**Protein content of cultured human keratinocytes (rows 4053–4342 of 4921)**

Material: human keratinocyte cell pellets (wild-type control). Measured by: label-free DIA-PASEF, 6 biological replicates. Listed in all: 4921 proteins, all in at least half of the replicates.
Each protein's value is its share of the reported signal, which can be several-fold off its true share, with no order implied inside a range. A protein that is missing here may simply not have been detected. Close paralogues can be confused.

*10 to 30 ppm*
• AAGAB Alpha- and gamma-adaptin-binding protein p34
• AAR2 Protein AAR2 homolog
• ABCB10 ATP-binding cassette sub-family B member 10, mitochondrial
• ACAP2 Arf-GAP with coiled-coil, ANK repeat and PH domain-containing protein 2
• ACBD5 Acyl-CoA-binding domain-containing protein 5
• ADGRE5 Adhesion G protein-coupled receptor E5
• AKAP8L A-kinase anchor protein 8-like
• AKAP9 A-kinase anchor protein 9
• ALKBH3 Alpha-ketoglutarate-dependent dioxygenase alkB homolog 3
• ALKBH5 RNA demethylase ALKBH5
• AMFR E3 ubiquitin-protein ligase AMFR
• ANGPTL4 Angiopoietin-related protein 4
• ANK3 Ankyrin-3
• ANKRD28 Serine/threonine-protein phosphatase 6 regulatory ankyrin repeat subunit A
• ANKRD52 Serine/threonine-protein phosphatase 6 regulatory ankyrin repeat subunit C
• ANPEP Aminopeptidase N
• ANTXR2 Anthrax toxin receptor 2
• APPL2 DCC-interacting protein 13-beta
• ARFGEF2 Brefeldin A-inhibited guanine nucleotide-exchange protein 2
• ARFIP2 Arfaptin-2
• ARHGEF5 Rho guanine nucleotide exchange factor 5
• ARID1A AT-rich interactive domain-containing protein 1A
• ARMCX1 Armadillo repeat-containing X-linked protein 1
• ARMCX2 Armadillo repeat-containing X-linked protein 2
• ASMTL Probable bifunctional dTTP/UTP pyrophosphatase/methyltransferase protein
• ATG9A Autophagy-related protein 9A
• ATP1A4 Sodium/potassium-transporting ATPase subunit alpha-4
• ATP5MK ATP synthase F(0) complex subunit k, mitochondrial
• ATP6V0A2 V-type proton ATPase 116 kDa subunit a 2
• ATPAF2 ATP synthase mitochondrial F1 complex assembly factor 2
• ATRAID All-trans retinoic acid-induced differentiation factor
• ATXN3 Ataxin-3
• B3GLCT Beta-1,3-glucosyltransferase
• BMP2K BMP-2-inducible protein kinase
• BMS1 Ribosome biogenesis protein BMS1 homolog
• BRD2 Bromodomain-containing protein 2
• BTAF1 TATA-binding protein-associated factor 172
• BUD23 18S rRNA (guanine-N(7))-methyltransferase
• C11orf98 Uncharacterized protein C11orf98
• CACTIN Splicing factor Cactin
• CCDC50 Coiled-coil domain-containing protein 50
• CCM2 Cerebral cavernous malformations 2 protein
• CCNT1 Cyclin-T1
• CDC42BPA Serine/threonine-protein kinase MRCK alpha
• CDK18 Cyclin-dependent kinase 18
• CDK5 Cyclin-dependent kinase 5
• CHML Rab proteins geranylgeranyltransferase component A 2
• CNOT10 CCR4-NOT transcription complex subunit 10
• COMMD1 COMM domain-containing protein 1
• COMMD5 COMM domain-containing protein 5
• COMMD9 COMM domain-containing protein 9
• CPS1 Carbamoyl-phosphate synthase [ammonia], mitochondrial
• CUL4B Cullin-4B
• CUX1 Homeobox protein cut-like 1
• CWH43 PGAP2-interacting protein
• CYTH2 Cytohesin-2
• DAAM1 Disheveled-associated activator of morphogenesis 1
• DCP1A mRNA-decapping enzyme 1A
• DDX28 Probable ATP-dependent RNA helicase DDX28
• DHX16 Pre-mRNA-splicing factor ATP-dependent RNA helicase DHX16
• DHX33 ATP-dependent RNA helicase DHX33
• DHX38 Pre-mRNA-splicing factor ATP-dependent RNA helicase PRP16
• DHX57 Putative ATP-dependent RNA helicase DHX57
• DNAJC17 DnaJ homolog subfamily C member 17
• DOCK1 Dedicator of cytokinesis protein 1
• EARS2 Nondiscriminating glutamyl-tRNA synthetase EARS2, mitochondrial
• ECM1 Extracellular matrix protein 1
• EDEM3 ER degradation-enhancing alpha-mannosidase-like protein 3
• EIF2AK3 Eukaryotic translation initiation factor 2-alpha kinase 3
• ENO3 Beta-enolase
• ERH Enhancer of rudimentary homolog
• EXOSC5 Exosome complex component RRP46
• EXPH5 Exophilin-5
• FADS3 Fatty acid desaturase 3
• FASTKD2 FAST kinase domain-containing protein 2, mitochondrial
• FBN2 Fibrillin-2
• FBXO6 F-box only protein 6
• FBXO7 F-box only protein 7
• FKBP15 FK506-binding protein 15
• FNBP1 Formin-binding protein 1
• FOSL2 Fos-related antigen 2
• FSTL1 Follistatin-related protein 1
• GALNS N-acetylgalactosamine-6-sulfatase
• GAN Gigaxonin
• GCC1 GRIP and coiled-coil domain-containing protein 1
• GDA Guanine deaminase
• GGCX Vitamin K-dependent gamma-carboxylase
• GLA Alpha-galactosidase A
• GLIPR2 Golgi-associated plant pathogenesis-related protein 1
• GOLM1 Golgi membrane protein 1
• GPATCH4 G patch domain-containing protein 4
• GPKOW G-patch domain and KOW motifs-containing protein
• GSK3A Glycogen synthase kinase-3 alpha
• GTF2E1 General transcription factor IIE subunit 1
• GTF3C3 General transcription factor 3C polypeptide 3
• GTPBP3 5-taurinomethyluridine-[tRNA] synthase subunit GTPB3, mitochondrial
• HEATR5B HEAT repeat-containing protein 5B
• HELZ2 3'-5' exoribonuclease HELZ2
• HMG20A High mobility group protein 20A
• HMGCR 3-hydroxy-3-methylglutaryl-coenzyme A reductase
• HMGN1 Non-histone chromosomal protein HMG-14
• HTRA1 Serine protease HTRA1
• IFNGR1 Interferon gamma receptor 1
• IGF1R Insulin-like growth factor 1 receptor
• INPP1 Inositol polyphosphate 1-phosphatase
• INTS6 Integrator complex subunit 6
• INTS9 Integrator complex subunit 9
• ISCA1 Iron-sulfur cluster assembly 1 homolog, mitochondrial
• ISY1 Pre-mRNA-splicing factor ISY1 homolog
• KCNJ15 ATP-sensitive inward rectifier potassium channel 15
• KDF1 Keratinocyte differentiation factor 1
• KDM1A Lysine-specific histone demethylase 1A
• KDM3B Lysine-specific demethylase 3B
• KRT77 Keratin, type II cytoskeletal 1b
• KRT80 Keratin, type II cytoskeletal 80
• KTI12 Protein KTI12 homolog
• LAS1L Ribosomal biogenesis protein LAS1L
• LEO1 RNA polymerase-associated protein LEO1
• LIG4 DNA ligase 4
• LPCAT4 Lysophospholipid acyltransferase LPCAT4
• LRCH1 Leucine-rich repeat and calponin homology domain-containing protein 1
• LRRC1 Leucine-rich repeat-containing protein 1
• LRRC8C Volume-regulated anion channel subunit LRRC8C
• LSM3 U6 snRNA-associated Sm-like protein LSm3
• LTBP2 Latent-transforming growth factor beta-binding protein 2
• MAD2L1 Mitotic spindle assembly checkpoint protein MAD2A
• MAN1A1 Mannosyl-oligosaccharide 1,2-alpha-mannosidase IA
• MAN1B1 Endoplasmic reticulum mannosyl-oligosaccharide 1,2-alpha-mannosidase
• MAP3K7 Mitogen-activated protein kinase kinase kinase 7
• MAPK8 Mitogen-activated protein kinase 8
• MARK2 Serine/threonine-protein kinase MARK2
• MDC1 Mediator of DNA damage checkpoint protein 1
• MECP2 Methyl-CpG-binding protein 2
• MET Hepatocyte growth factor receptor
• METTL8 tRNA N(3)-cytidine methyltransferase METTL8, mitochondrial
• MFF Mitochondrial fission factor
• MFN1 Mitofusin-1
• MICU1 Calcium uptake protein 1, mitochondrial
• MKLN1 Muskelin
• MLKL Mixed lineage kinase domain-like protein
• MMAA Methylmalonic aciduria type A protein, mitochondrial
• MON2 Protein MON2 homolog
• MPDZ Multiple PDZ domain protein
• MRGBP MRG/MORF4L-binding protein
• MROH1 Maestro heat-like repeat-containing protein family member 1
• MRPL51 Large ribosomal subunit protein mL51
• MRPS24 Small ribosomal subunit protein uS3m
• MSRA Mitochondrial peptide methionine sulfoxide reductase
• MSRB3 Methionine-R-sulfoxide reductase B3
• MTHFR Methylenetetrahydrofolate reductase (NADPH)
• MTIF3 Translation initiation factor IF-3, mitochondrial
• MTMR9 Myotubularin-related protein 9
• MTO1 5-taurinomethyluridine-[tRNA] synthase subunit MTO1, mitochondrial
• MTRR Methionine synthase reductase
• MYCBP2 E3 ubiquitin-protein ligase MYCBP2
• MYO9B Unconventional myosin-IXb
• NAA11 N-alpha-acetyltransferase 11
• NAA30 N-alpha-acetyltransferase 30
• NBEAL1 Neurobeachin-like protein 1
• NCAPG Condensin complex subunit 3
• NCBP3 Nuclear cap-binding protein subunit 3
• NEU1 Sialidase-1
• NFATC2IP NFATC2-interacting protein
• NFYC Nuclear transcription factor Y subunit gamma
• NHERF2 Na(+)/H(+) exchange regulatory cofactor NHE-RF2
• NOL11 Nucleolar protein 11
• NOL8 Nucleolar protein 8
• NRBP2 Nuclear receptor-binding protein 2
• NRXN2 Neurexin-2
• NUB1 NEDD8 ultimate buster 1
• NUCKS1 Nuclear ubiquitous casein and cyclin-dependent kinase substrate 1
• NUMB Protein numb homolog
• NVL Nuclear valosin-containing protein-like
• OGFOD1 Prolyl 3-hydroxylase OGFOD1
• ORC2 Origin recognition complex subunit 2
• ORC4 Origin recognition complex subunit 4
• OSBP2 Oxysterol-binding protein 2
• OSBPL2 Oxysterol-binding protein-related protein 2
• OSBPL6 Oxysterol-binding protein-related protein 6
• OXSM 3-oxoacyl-[acyl-carrier-protein] synthase, mitochondrial
• PAPOLA Poly(A) polymerase alpha
• PARP12 Protein mono-ADP-ribosyltransferase PARP12
• PDS5B Sister chromatid cohesion protein PDS5 homolog B
• PDSS2 All trans-polyprenyl-diphosphate synthase PDSS2
• PEX13 Peroxisomal membrane protein PEX13
• PHIP PH-interacting protein
• PHKA2 Phosphorylase b kinase regulatory subunit alpha, liver isoform
• PIGG GPI ethanolamine phosphate transferase 2, catalytic subunit
• PIK3CA Phosphatidylinositol 4,5-bisphosphate 3-kinase catalytic subunit alpha isoform
• PIP4K2A Phosphatidylinositol 5-phosphate 4-kinase type-2 alpha
• PLCD3 1-phosphatidylinositol 4,5-bisphosphate phosphodiesterase delta-3
• PLCG2 1-phosphatidylinositol 4,5-bisphosphate phosphodiesterase gamma-2
• PLEKHG3 Pleckstrin homology domain-containing family G member 3
• PLEKHM2 Pleckstrin homology domain-containing family M member 2
• POGLUT3 Protein O-glucosyltransferase 3
• POLD2 DNA polymerase delta subunit 2
• POLDIP3 Polymerase delta-interacting protein 3
• POLR1F DNA-directed RNA polymerase I subunit RPA43
• POLR3D DNA-directed RNA polymerase III subunit RPC4
• POLRMT DNA-directed RNA polymerase, mitochondrial
• PPTC7 Protein phosphatase PTC7 homolog
• PRKD2 Serine/threonine-protein kinase D2
• PRORP Mitochondrial ribonuclease P catalytic subunit
• PRPF40B Pre-mRNA-processing factor 40 homolog B
• PRRC2A Protein PRRC2A
• PRTFDC1 Phosphoribosyltransferase domain-containing protein 1
• PSD PH and SEC7 domain-containing protein 1
• PSEN1 Presenilin-1
• PSMB10 Proteasome subunit beta type-10
• PSMB9 Proteasome subunit beta type-9
• PTER N-acetyltaurine hydrolase
• PTPA Serine/threonine-protein phosphatase 2A activator
• PTPN13 Tyrosine-protein phosphatase non-receptor type 13
• PYROXD1 Pyridine nucleotide-disulfide oxidoreductase domain-containing protein 1
• QSOX1 Sulfhydryl oxidase 1
• RAB3B Ras-related protein Rab-3B
• RALBP1 RalA-binding protein 1
• RASAL2 Ras GTPase-activating protein nGAP
• RB1 Retinoblastoma-associated protein
• RBBP9 Serine hydrolase RBBP9
• RBM12B RNA-binding protein 12B
• RELB Transcription factor RelB
• RFK Riboflavin kinase
• RGS12 Regulator of G-protein signaling 12
• RIF1 Telomere-associated protein RIF1
• RNASEH2A Ribonuclease H2 subunit A
• RNGTT mRNA-capping enzyme
• RPS6KB2 Ribosomal protein S6 kinase beta-2
• RRM2 Ribonucleoside-diphosphate reductase subunit M2
• RSF1 Remodeling and spacing factor 1
• RTL8C Retrotransposon Gag-like protein 8C
• SELENOS Selenoprotein S
• SEPTIN6 Septin-6
• SERPINB12 Serpin B12
• SHKBP1 SH3KBP1-binding protein 1
• SHPRH E3 ubiquitin-protein ligase SHPRH
• SIRT5 NAD-dependent protein deacylase sirtuin-5, mitochondrial
• SLC39A6 Zinc transporter ZIP6
• SLC4A1AP Kanadaptin
• SMURF2 E3 ubiquitin-protein ligase SMURF2
• SOWAHC Ankyrin repeat domain-containing protein SOWAHC
• SPG7 Mitochondrial inner membrane m-AAA protease component paraplegin
• STAU2 Double-stranded RNA-binding protein Staufen homolog 2
• STX16 Syntaxin-16
• SUGP2 SURP and G-patch domain-containing protein 2
• SURF1 Surfeit locus protein 1
• SYNE2 Nesprin-2
• TANGO6 Transport and Golgi organization protein 6 homolog
• TBC1D5 TBC1 domain family member 5
• TBC1D8B TBC1 domain family member 8B
• TBCEL Tubulin-specific chaperone cofactor E-like protein
• TCF25 Ribosome quality control complex subunit TCF25
• TENM2 Teneurin-2
• TIMMDC1 Complex I assembly factor TIMMDC1, mitochondrial
• TJAP1 Tight junction-associated protein 1
• TKFC Triokinase/FMN cyclase
• TLE5 TLE family member 5
• TMBIM6 Bax inhibitor 1
• TMEM128 Transmembrane protein 128
• TMEM147 BOS complex subunit TMEM147
• TOR2A Torsin-2A
• TPRKB EKC/KEOPS complex subunit TPRKB
• TRAM1 Translocating chain-associated membrane protein 1
• TRAPPC5 Trafficking protein particle complex subunit 5
• TRIM5 Tripartite motif-containing protein 5
• TRMT10A tRNA methyltransferase 10 homolog A
• TSC2 Tuberin
• TSPAN9 Tetraspanin-9
• TSPYL1 Testis-specific Y-encoded-like protein 1
• TTC19 Tetratricopeptide repeat protein 19, mitochondrial
• TTC5 Tetratricopeptide repeat protein 5
• TUSC2 Tumor suppressor candidate 2
• UBE2Q1 Ubiquitin-conjugating enzyme E2 Q1
• UBL7 Ubiquitin-like protein 7
• UBR1 E3 ubiquitin-protein ligase UBR1
• UBR3 E3 ubiquitin-protein ligase UBR3
• USP16 Ubiquitin carboxyl-terminal hydrolase 16
• UTP11 Probable U3 small nucleolar RNA-associated protein 11
• VAMP4 Vesicle-associated membrane protein 4
• WDHD1 WD repeat and HMG-box DNA-binding protein 1
• WDR48 WD repeat-containing protein 48
• WDR81 WD repeat-containing protein 81
• XAB2 Pre-mRNA-splicing factor SYF1
• YY1/ZFP42 Transcriptional repressor protein YY1
• ZBTB8OS Protein archease
• ZC3H13 Zinc finger CCCH domain-containing protein 13
• ZFYVE1 Zinc finger FYVE domain-containing protein 1
• ZMYND8 MYND-type zinc finger-containing chromatin reader ZMYND8
• ZNF185 Zinc finger protein 185
• ZNF638 Zinc finger protein 638